# Leucyl-phenylalanine

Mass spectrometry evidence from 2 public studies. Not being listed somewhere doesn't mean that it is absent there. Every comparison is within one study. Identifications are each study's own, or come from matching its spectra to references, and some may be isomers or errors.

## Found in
* mother bulb (Corydalis yanhusuo): 1 study
* son bulb (Corydalis yanhusuo): 1 study
* fruit (Eriobotrya japonica): 1 study

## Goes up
* maturity period vs expansion period — son bulbs of field-grown Corydalis yanhusuo — 3.1x (n=3)

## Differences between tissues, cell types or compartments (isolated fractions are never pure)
* son bulb vs mother bulb, expansion period — Corydalis yanhusuo — 2.4x lower (n=3)